Protein content of the ventricular zone of the developing human neocortex [1-429 of 2578]

The ventricular zone lines the lateral ventricle of the embryonic brain and contains the dividing radial glial progenitors that generate cortical neurons. It was microdissected from a specimen of human developing neocortex and analysed as technical aliquots, as a reference for progenitor metabolism.

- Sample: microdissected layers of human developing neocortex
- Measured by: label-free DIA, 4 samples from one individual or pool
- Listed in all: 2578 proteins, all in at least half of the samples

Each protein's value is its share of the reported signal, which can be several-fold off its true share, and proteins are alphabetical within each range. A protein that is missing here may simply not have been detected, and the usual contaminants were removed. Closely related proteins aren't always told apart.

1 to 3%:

| Gene | Protein |
| --- | --- |
| RPS27A | Ubiquitin-ribosomal protein eS31 fusion protein |
| VIM | Vimentin |

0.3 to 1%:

| Gene | Description |
| --- | --- |
| ATP5F1A | ATP synthase F(1) complex subunit alpha, mitochondrial |
| ATP5F1B | ATP synthase F(1) complex subunit beta, mitochondrial |
| DHX9 | ATP-dependent RNA helicase A |
| DPYSL2 | Dihydropyrimidinase-related protein 2 |
| EEF1A1 | Elongation factor 1-alpha 1 |
| ENO1 | Alpha-enolase |
| FABP7 | Fatty acid-binding protein, brain |
| FSCN1 | Fascin |
| H1-5 | Histone H1.5 |
| HNRNPA1 | Heterogeneous nuclear ribonucleoprotein A1 |
| HNRNPA2B1 | Heterogeneous nuclear ribonucleoproteins A2/B1 |
| HNRNPA3 | Heterogeneous nuclear ribonucleoprotein A3 |
| HNRNPK | Heterogeneous nuclear ribonucleoprotein K |
| HNRNPU | Heterogeneous nuclear ribonucleoprotein U |
| HSP90AA1 | Heat shock protein HSP 90-alpha |
| HSP90AB1 | Heat shock protein HSP 90-beta |
| HSP90B1 | Endoplasmin |
| HSPA8 | Heat shock cognate 71 kDa protein |
| HSPB1 | Heat shock protein beta-1 |
| HSPE1 | 10 kDa heat shock protein, mitochondrial |
| ILF2 | Interleukin enhancer-binding factor 2 |
| ILF3 | Interleukin enhancer-binding factor 3 |
| LDHB | L-lactate dehydrogenase B chain |
| LMNB1 | Lamin-B1 |
| MCM5 | DNA replication licensing factor MCM5 |
| MCM7 | DNA replication licensing factor MCM7 |
| NCL | Nucleolin |
| NES | Nestin |
| PARP1 | Poly [ADP-ribose] polymerase 1 |
| PHGDH | D-3-phosphoglycerate dehydrogenase |
| RAN | GTP-binding nuclear protein Ran |
| RPL22 | Large ribosomal subunit protein eL22 |
| SFPQ | Splicing factor, proline- and glutamine-rich |
| TUBA4B | Tubulin-like protein alpha-4B |
| XRCC5 | X-ray repair cross-complementing protein 5 |

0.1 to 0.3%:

| Gene name | Protein name |
| --- | --- |
| AHCY | Adenosylhomocysteinase |
| ALDOA | Fructose-bisphosphate aldolase A |
| ANP32E | Acidic leucine-rich nuclear phosphoprotein 32 family member E |
| ANXA5 | Annexin A5 |
| ATP5PO | ATP synthase peripheral stalk subunit OSCP, mitochondrial |
| CANX | Calnexin |
| CARHSP1 | Calcium-regulated heat-stable protein 1 |
| CBX3 | Chromobox protein homolog 3 |
| CCT2 | T-complex protein 1 subunit beta |
| CCT3 | T-complex protein 1 subunit gamma |
| CCT4 | T-complex protein 1 subunit delta |
| CCT7 | T-complex protein 1 subunit eta |
| CCT8 | T-complex protein 1 subunit theta |
| CKB | Creatine kinase B-type |
| CRMP1 | Dihydropyrimidinase-related protein 1 |
| CROCC | Rootletin |
| CSE1L | Exportin-2 |
| CTBP2 | C-terminal-binding protein 2 |
| DDAH1 | N(G),N(G)-dimethylarginine dimethylaminohydrolase 1 |
| DDB1 | DNA damage-binding protein 1 |
| DDX17 | Probable ATP-dependent RNA helicase DDX17 |
| DDX5 | Probable ATP-dependent RNA helicase DDX5 |
| DHX15 | ATP-dependent RNA helicase DHX15 |
| DPYSL3 | Dihydropyrimidinase-related protein 3 |
| DPYSL5 | Dihydropyrimidinase-related protein 5 |
| DSP | Desmoplakin |
| DYNC1H1 | Cytoplasmic dynein 1 heavy chain 1 |
| EEF1D | Elongation factor 1-delta |
| EEF1G | Elongation factor 1-gamma |
| EEF2 | Elongation factor 2 |
| EIF4A1 | Eukaryotic initiation factor 4A-I |
| EIF4A3 | Eukaryotic initiation factor 4A-III |
| ELAVL1 | ELAV-like protein 1 |
| EZR | Ezrin |
| FABP5 | Fatty acid-binding protein 5 |
| FKBP3 | Peptidyl-prolyl cis-trans isomerase FKBP3 |
| FUBP1 | Far upstream element-binding protein 1 |
| GANAB | Neutral alpha-glucosidase AB |
| GAPDH | Glyceraldehyde-3-phosphate dehydrogenase |
| GDI2 | Rab GDP dissociation inhibitor beta |
| GFAP | Glial fibrillary acidic protein |
| GNA13 | Guanine nucleotide-binding protein subunit alpha-13 |
| GOT2 | Aspartate aminotransferase, mitochondrial |
| GSTP1 | Glutathione S-transferase P |
| H1-1 | Histone H1.1 |
| H1-10 | Histone H1.10 |
| H1-2 | Histone H1.2 |
| H1-3 | Histone H1.3 |
| H1-4 | Histone H1.4 |
| H2AZ2 | Histone H2A.V |
| H3C1 | Histone H3.1 |
| H4C1 | Histone H4 |
| HBG2 | Hemoglobin subunit gamma-2 |
| HMGB1 | High mobility group protein B1 |
| HMGB1P1 | High mobility group protein B1-like 1 |
| HMGB2 | High mobility group protein B2 |
| HMGB3 | High mobility group protein B3 |
| HMGN2 | Non-histone chromosomal protein HMG-17 |
| HNRNPD | Heterogeneous nuclear ribonucleoprotein D0 |
| HNRNPF | Heterogeneous nuclear ribonucleoprotein F |
| HNRNPH1 | Heterogeneous nuclear ribonucleoprotein H |
| HNRNPH3 | Heterogeneous nuclear ribonucleoprotein H3 |
| HNRNPL | Heterogeneous nuclear ribonucleoprotein L |
| HNRNPM | Heterogeneous nuclear ribonucleoprotein M |
| HNRNPR | Heterogeneous nuclear ribonucleoprotein R |
| HNRNPUL2 | Heterogeneous nuclear ribonucleoprotein U-like protein 2 |
| HP1BP3 | Heterochromatin protein 1-binding protein 3 |
| HSP90AB3P | Putative heat shock protein HSP 90-beta-3 |
| HSPA1B | Heat shock 70 kDa protein 1B |
| HSPA5 | Endoplasmic reticulum chaperone BiP |
| HSPA9 | Stress-70 protein, mitochondrial |
| HSPD1 | 60 kDa heat shock protein, mitochondrial |
| KHSRP | Far upstream element-binding protein 2 |
| LDHA | L-lactate dehydrogenase A chain |
| LMNB2 | Lamin-B2 |
| MACROH2A1 | Core histone macro-H2A.1 |
| MACROH2A2 | Core histone macro-H2A.2 |
| MAP1B | Microtubule-associated protein 1B |
| MARCKS | Myristoylated alanine-rich C-kinase substrate |
| MAT2A | S-adenosylmethionine synthase isoform type-2 |
| MAT2B | Methionine adenosyltransferase 2 subunit beta |
| MATR3 | Matrin-3 |
| MCM2 | DNA replication licensing factor MCM2 |
| MCM3 | DNA replication licensing factor MCM3 |
| MCM4 | DNA replication licensing factor MCM4 |
| MCM6 | DNA replication licensing factor MCM6 |
| MDH2 | Malate dehydrogenase, mitochondrial |
| MT-CO2 | Cytochrome c oxidase subunit 2 |
| MTHFD1 | C-1-tetrahydrofolate synthase, cytoplasmic |
| NASP | Nuclear autoantigenic sperm protein |
| NCAM1 | Neural cell adhesion molecule 1 |
| NONO | Non-POU domain-containing octamer-binding protein |
| NPM1 | Nucleophosmin |
| NUDT21 | Cleavage and polyadenylation specificity factor subunit 5 |
| NUMA1 | Nuclear mitotic apparatus protein 1 |
| PABPC1 | Polyadenylate-binding protein 1 |
| PAFAH1B3 | Platelet-activating factor acetylhydrolase IB subunit alpha1 |
| PCBP1 | Poly(rC)-binding protein 1 |
| PCBP2 | Poly(rC)-binding protein 2 |
| PCNA | Proliferating cell nuclear antigen |
| PDIA3 | Protein disulfide-isomerase A3 |
| PDIA6 | Protein disulfide-isomerase A6 |
| PEBP1 | Phosphatidylethanolamine-binding protein 1 |
| PFN1 | Profilin-1 |
| PFN2 | Profilin-2 |
| PGD | 6-phosphogluconate dehydrogenase, decarboxylating |
| PGK1 | Phosphoglycerate kinase 1 |
| PHB2 | Prohibitin-2 |
| PKM | Pyruvate kinase PKM |
| PPA1 | Inorganic pyrophosphatase |
| PPIA | Peptidyl-prolyl cis-trans isomerase A |
| PPIB | Peptidyl-prolyl cis-trans isomerase B |
| PRDX1 | Peroxiredoxin-1 |
| PRDX2 | Peroxiredoxin-2 |
| PRDX6 | Peroxiredoxin-6 |
| PRKDC | DNA-dependent protein kinase catalytic subunit |
| PRMT1 | Protein arginine N-methyltransferase 1 |
| PRPF19 | Pre-mRNA-processing factor 19 |
| PRPH | Peripherin |
| PSIP1 | PC4 and SFRS1-interacting protein |
| PSMA7 | Proteasome subunit alpha type-7 |
| PSMA8 | Proteasome subunit alpha-type 8 |
| PTBP1 | Polypyrimidine tract-binding protein 1 |
| QKI | KH domain-containing RNA-binding protein QKI |
| RAB7A | Ras-related protein Rab-7a |
| RACK1 | Small ribosomal subunit protein RACK1 |
| RALY | RNA-binding protein Raly |
| RBM14 | RNA-binding protein 14 |
| RBM39 | RNA-binding protein 39 |
| RBMX | RNA-binding motif protein, X chromosome |
| RPL10 | Large ribosomal subunit protein uL16 |
| RPL10A | Large ribosomal subunit protein uL1 |
| RPL13 | Large ribosomal subunit protein eL13 |
| RPL13A | Large ribosomal subunit protein uL13 |
| RPL15 | Large ribosomal subunit protein eL15 |
| RPL24 | Large ribosomal subunit protein eL24 |
| RPL26 | Large ribosomal subunit protein uL24 |
| RPL27 | Large ribosomal subunit protein eL27 |
| RPL27A | Large ribosomal subunit protein uL15 |
| RPL4 | Large ribosomal subunit protein uL4 |
| RPL6 | Large ribosomal subunit protein eL6 |
| RPL7 | Large ribosomal subunit protein uL30 |
| RPL8 | Large ribosomal subunit protein uL2 |
| RPL9 | Large ribosomal subunit protein uL6 |
| RPLP0 | Large ribosomal subunit protein uL10 |
| RPN1 | Dolichyl-diphosphooligosaccharide--protein glycosyltransferase subunit 1 |
| RPS10 | Small ribosomal subunit protein eS10 |
| RPS11 | Small ribosomal subunit protein uS17 |
| RPS13 | Small ribosomal subunit protein uS15 |
| RPS15A | Small ribosomal subunit protein uS8 |
| RPS16 | Small ribosomal subunit protein uS9 |
| RPS18 | Small ribosomal subunit protein uS13 |
| RPS2 | Small ribosomal subunit protein uS5 |
| RPS23 | Small ribosomal subunit protein uS12 |
| RPS26 | Small ribosomal subunit protein eS26 |
| RPS3 | Small ribosomal subunit protein uS3 |
| RPS3A | Small ribosomal subunit protein eS1 |
| RPS4X | Small ribosomal subunit protein eS4, X isoform |
| RPS8 | Small ribosomal subunit protein eS8 |
| RPS9 | Small ribosomal subunit protein uS4 |
| RPSA | Small ribosomal subunit protein uS2 |
| RUVBL2 | RuvB-like 2 |
| SARNP | SAP domain-containing ribonucleoprotein |
| SEPTIN2 | Septin-2 |
| SEPTIN7 | Septin-7 |
| SEPTIN9 | Septin-9 |
| SET | Protein SET |
| SETSIP | Protein SETSIP |
| SF3B2 | Splicing factor 3B subunit 2 |
| SF3B3 | Splicing factor 3B subunit 3 |
| SLC25A3 | Solute carrier family 25 member 3 |
| SMC1A | Structural maintenance of chromosomes protein 1A |
| SNRPA1 | U2 small nuclear ribonucleoprotein A' |
| SNRPB | Small nuclear ribonucleoprotein-associated proteins B and B' |
| SNRPD1 | Small nuclear ribonucleoprotein Sm D1 |
| SNRPD2 | Small nuclear ribonucleoprotein Sm D2 |
| SNRPD3 | Small nuclear ribonucleoprotein Sm D3 |
| SPEN | Msx2-interacting protein |
| SRSF1 | Serine/arginine-rich splicing factor 1 |
| SRSF2 | Serine/arginine-rich splicing factor 2 |
| SRSF3 | Serine/arginine-rich splicing factor 3 |
| SRSF6 | Serine/arginine-rich splicing factor 6 |
| SRSF7 | Serine/arginine-rich splicing factor 7 |
| SRSF9 | Serine/arginine-rich splicing factor 9 |
| SSB | Lupus La protein |
| SSRP1 | FACT complex subunit SSRP1 |
| ST13 | Hsc70-interacting protein |
| STIP1 | Stress-induced-phosphoprotein 1 |
| STMN1 | Stathmin |
| SUB1 | Activated RNA polymerase II transcriptional coactivator p15 |
| SYNCRIP | Heterogeneous nuclear ribonucleoprotein Q |
| TALDO1 | Transaldolase |
| TCP1 | T-complex protein 1 subunit alpha |
| TKT | Transketolase |
| TMPO | Lamina-associated polypeptide 2, isoforms beta/gamma |
| TOP2B | DNA topoisomerase 2-beta |
| TPI1 | Triosephosphate isomerase |
| TRIM28 | Transcription intermediary factor 1-beta |
| TUBB4B | Tubulin beta-4B chain |
| TUBB6 | Tubulin beta-6 chain |
| U2AF1 | Splicing factor U2AF 35 kDa subunit |
| U2AF2 | Splicing factor U2AF 65 kDa subunit |
| UBA1 | Ubiquitin-like modifier-activating enzyme 1 |
| VCP | Transitional endoplasmic reticulum ATPase |
| XRCC6 | X-ray repair cross-complementing protein 6 |
| YWHAZ | 14-3-3 protein zeta/delta |

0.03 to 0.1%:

| Gene | Protein name |
| --- | --- |
| ABAT | 4-aminobutyrate aminotransferase, mitochondrial |
| ACAT2 | Acetyl-CoA acetyltransferase, cytosolic |
| ACIN1 | Apoptotic chromatin condensation inducer in the nucleus |
| ACO2 | Aconitate hydratase, mitochondrial |
| ACP1 | Low molecular weight phosphotyrosine protein phosphatase |
| AKR1B1 | Aldo-keto reductase family 1 member B1 |
| ALDH6A1 | Methylmalonate-semialdehyde/malonate-semialdehyde dehydrogenase [acylating], mitochondrial |
| ALDH7A1 | Alpha-aminoadipic semialdehyde dehydrogenase |
| ALYREF | THO complex subunit 4 |
| ANP32A | Acidic leucine-rich nuclear phosphoprotein 32 family member A |
| ANP32B | Acidic leucine-rich nuclear phosphoprotein 32 family member B |
| ANP32CP | Putative uncharacterized protein ANP32CP |
| ANXA6 | Annexin A6 |
| APEX1 | DNA repair nuclease/redox regulator APEX1 |
| API5 | Apoptosis inhibitor 5 |
| ARPC4 | Actin-related protein 2/3 complex subunit 4 |
| ATP5F1C | ATP synthase F(1) complex subunit gamma, mitochondrial |
| BUB3 | Mitotic checkpoint protein BUB3 |
| CAND1 | Cullin-associated NEDD8-dissociated protein 1 |
| CCAR2 | Cell cycle and apoptosis regulator protein 2 |
| CCT5 | T-complex protein 1 subunit epsilon |
| CCT6A | T-complex protein 1 subunit zeta |
| CDC5L | Cell division cycle 5-like protein |
| CDK1 | Cyclin-dependent kinase 1 |
| CFL1 | Cofilin-1 |
| CHD4 | Chromodomain-helicase-DNA-binding protein 4 |
| CLIC1 | Chloride intracellular channel protein 1 |
| CLTC | Clathrin heavy chain 1 |
| CNDP2 | Cytosolic non-specific dipeptidase |
| CPNE3 | Copine-3 |
| CPSF6 | Cleavage and polyadenylation specificity factor subunit 6 |
| CS | Citrate synthase, mitochondrial |
| CTNNA1 | Catenin alpha-1 |
| CTNNB1 | Catenin beta-1 |
| CYB5R3 | NADH-cytochrome b5 reductase 3 |
| DARS1 | Aspartate--tRNA ligase, cytoplasmic |
| DBN1 | Drebrin |
| DDAH2 | Putative hydrolase DDAH2 |
| DDOST | Dolichyl-diphosphooligosaccharide--protein glycosyltransferase 48 kDa subunit |
| DDX1 | ATP-dependent RNA helicase DDX1 |
| DDX39A | ATP-dependent RNA helicase DDX39A |
| DDX39B | Spliceosome RNA helicase DDX39B |
| DDX3X | ATP-dependent RNA helicase DDX3X |
| DDX3Y | ATP-dependent RNA helicase DDX3Y |
| DDX6 | Probable ATP-dependent RNA helicase DDX6 |
| DEK | Protein DEK |
| DNAJC9 | DnaJ homolog subfamily C member 9 |
| DPYSL4 | Dihydropyrimidinase-related protein 4 |
| EFTUD2 | 116 kDa U5 small nuclear ribonucleoprotein component |
| EIF2S1 | Eukaryotic translation initiation factor 2 subunit 1 |
| EIF4H | Eukaryotic translation initiation factor 4H |
| ENO3 | Beta-enolase |
| ESD | S-formylglutathione hydrolase |
| FASN | Fatty acid synthase |
| FBL | rRNA 2'-O-methyltransferase fibrillarin |
| FEN1 | Flap endonuclease 1 |
| FHL1 | Four and a half LIM domains protein 1 |
| FLNA | Filamin-A |
| G3BP1 | Ras GTPase-activating protein-binding protein 1 |
| GART | Trifunctional purine biosynthetic protein adenosine-3 |
| GLO1 | Lactoylglutathione lyase |
| GLOD4 | Glyoxalase domain-containing protein 4 |
| GLUD1 | Glutamate dehydrogenase 1, mitochondrial |
| GLUD2 | Glutamate dehydrogenase 2, mitochondrial |
| GNAI2 | Guanine nucleotide-binding protein G(i) subunit alpha-2 |
| GNAO1 | Guanine nucleotide-binding protein G(o) subunit alpha |
| GTF2I | General transcription factor II-I |
| H1-0 | Histone H1.0 |
| H2AC21 | Histone H2A type 2-B |
| HADH | Hydroxyacyl-coenzyme A dehydrogenase, mitochondrial |
| HBB | Hemoglobin subunit beta |
| HNRNPA0 | Heterogeneous nuclear ribonucleoprotein A0 |
| HNRNPAB | Heterogeneous nuclear ribonucleoprotein A/B |
| HNRNPDL | Heterogeneous nuclear ribonucleoprotein D-like |
| HNRNPUL1 | Heterogeneous nuclear ribonucleoprotein U-like protein 1 |
| HSP90B2P | Putative endoplasmin-like protein |
| IDH1 | Isocitrate dehydrogenase [NADP] cytoplasmic |
| IDH2 | Isocitrate dehydrogenase [NADP], mitochondrial |
| IGF2BP1 | Insulin-like growth factor 2 mRNA-binding protein 1 |
| IGF2BP2 | Insulin-like growth factor 2 mRNA-binding protein 2 |
| INTS3 | Integrator complex subunit 3 |
| JUP | Junction plakoglobin |
| KIF21B | Kinesin-like protein KIF21B |
| KPNB1 | Importin subunit beta-1 |
| LRRC47 | Leucine-rich repeat-containing protein 47 |
| LSS | Lanosterol synthase |
| LUC7L2 | Putative RNA-binding protein Luc7-like 2 |
| MAP2 | Microtubule-associated protein 2 |
| MAPK1 | Mitogen-activated protein kinase 1 |
| MSH2 | DNA mismatch repair protein Msh2 |
| MSH6 | DNA mismatch repair protein Msh6 |
| MSN | Moesin |
| MYEF2 | Myelin expression factor 2 |
| NAA16 | N-alpha-acetyltransferase 16, NatA auxiliary subunit |
| NAP1L4 | Nucleosome assembly protein 1-like 4 |
| NOP56 | Nucleolar protein 56 |
| P4HB | Protein disulfide-isomerase |
| PA2G4 | Proliferation-associated protein 2G4 |
| PABPC3 | Polyadenylate-binding protein 3 |
| PABPN1 | Polyadenylate-binding protein 2 |
| PAFAH1B2 | Platelet-activating factor acetylhydrolase IB subunit alpha2 |
| PAICS | Bifunctional phosphoribosylaminoimidazole carboxylase/phosphoribosylaminoimidazole succinocarboxamide synthetase |
| PARK7 | Parkinson disease protein 7 |
| PDIA4 | Protein disulfide-isomerase A4 |
| PHB1 | Prohibitin 1 |
| PRDX5 | Peroxiredoxin-5, mitochondrial |
| PRMT8 | Protein arginine N-methyltransferase 8 |
| PRPF8 | Pre-mRNA-processing-splicing factor 8 |
| PSAT1 | Phosphoserine aminotransferase |
| PSMA1 | Proteasome subunit alpha type-1 |
| PSMA4 | Proteasome subunit alpha type-4 |
| PSMA6 | Proteasome subunit alpha type-6 |
| PSMB1 | Proteasome subunit beta type-1 |
| PSMB5 | Proteasome subunit beta type-5 |
| PSMB6 | Proteasome subunit beta type-6 |
| PSMD2 | 26S proteasome non-ATPase regulatory subunit 2 |
| PSPC1 | Paraspeckle component 1 |
| PTBP2 | Polypyrimidine tract-binding protein 2 |
| PUF60 | Poly(U)-binding-splicing factor PUF60 |
| RAB11B | Ras-related protein Rab-11B |
| RAB33B | Ras-related protein Rab-33B |
| RAD23B | UV excision repair protein RAD23 homolog B |
| RBBP4 | Histone-binding protein RBBP4 |
| RBM15 | RNA-binding protein 15 |
| RCC1 | Regulator of chromosome condensation |
| RCC2 | Protein RCC2 |
| RCN1 | Reticulocalbin-1 |
| RPA1 | Replication protein A 70 kDa DNA-binding subunit |
| RPL11 | Large ribosomal subunit protein uL5 |
| RPL12 | Large ribosomal subunit protein uL11 |
| RPL14 | Large ribosomal subunit protein eL14 |
| RPL18 | Large ribosomal subunit protein eL18 |
| RPL18A | Large ribosomal subunit protein eL20 |
| RPL21 | Large ribosomal subunit protein eL21 |
| RPL3 | Large ribosomal subunit protein uL3 |
| RPL31 | Large ribosomal subunit protein eL31 |
| RPL5 | Large ribosomal subunit protein uL18 |
| RPL7A | Large ribosomal subunit protein eL8 |
| RPS10P5 | Putative ribosomal protein eS10-like |
| RPS14 | Small ribosomal subunit protein uS11 |
| RPS19 | Small ribosomal subunit protein eS19 |
| RPS20 | Small ribosomal subunit protein uS10 |
| RPS25 | Small ribosomal subunit protein eS25 |
| RPS26P11 | Putative ribosomal protein eS26-like |
| RPS28 | Small ribosomal subunit protein eS28 |
| RPS4Y1 | Small ribosomal subunit protein eS4, Y isoform 1 |
| RPS4Y2 | Small ribosomal subunit protein eS4, Y isoform 2 |
| RPS5 | Small ribosomal subunit protein uS7 |
| RPS6 | Small ribosomal subunit protein eS6 |
| RPS7 | Small ribosomal subunit protein eS7 |
| RTCB | RNA-splicing ligase RtcB homolog |
| RUVBL1 | RuvB-like 1 |
| SART3 | Spliceosome associated factor 3, U4/U6 recycling protein |
| SEPTIN11 | Septin-11 |
| SERPINH1 | Serpin H1 |
| SF1 | Splicing factor 1 |
| SF3B1 | Splicing factor 3B subunit 1 |
| SHMT2 | Serine hydroxymethyltransferase, mitochondrial |
| SLC1A3 | Excitatory amino acid transporter 1 |
| SMARCA5 | SWI/SNF-related matrix-associated actin-dependent regulator of chromatin subfamily A member 5 |
| SMC3 | Structural maintenance of chromosomes protein 3 |
| SND1 | Staphylococcal nuclease domain-containing protein 1 |
| SNRNP200 | U5 small nuclear ribonucleoprotein 200 kDa helicase |
| SNRNP70 | U1 small nuclear ribonucleoprotein 70 kDa |
| SNRPE | Small nuclear ribonucleoprotein E |
| SRRM2 | Serine/arginine repetitive matrix protein 2 |
| SRRT | Serrate RNA effector molecule homolog |
| SRSF10 | Serine/arginine-rich splicing factor 10 |
| SSBP1 | Single-stranded DNA-binding protein, mitochondrial |
| SUPT16H | FACT complex subunit SPT16 |
| TARDBP | TAR DNA-binding protein 43 |
| THRAP3 | Thyroid hormone receptor-associated protein 3 |
| TOP1 | DNA topoisomerase 1 |
| TRA2B | Transformer-2 protein homolog beta |
| TUBA1A | Tubulin alpha-1A chain |
| TUBA1B | Tubulin alpha-1B chain |
| TUBB | Tubulin beta chain |
| TUFM | Elongation factor Tu, mitochondrial |
| UBA2 | SUMO-activating enzyme subunit 2 |
| UBE2N | Ubiquitin-conjugating enzyme E2 N |
| UGDH | UDP-glucose 6-dehydrogenase |
| VPS35 | Vacuolar protein sorting-associated protein 35 |
| XPO1 | Exportin-1 |
| YBX1 | Y-box-binding protein 1 |
| YWHAE | 14-3-3 protein epsilon |
| ZNF207 | BUB3-interacting and GLEBS motif-containing protein ZNF207 |

The most abundant proteins are those expected of radial glia: vimentin leads by a wide margin, with brain fatty acid-binding protein (FABP7) and nestin also near the top. DNA replication licensing factors (MCM3, MCM5, MCM7) are prominent, as fits a proliferative layer. This fetal tissue contains blood, and all aliquots come from a single specimen.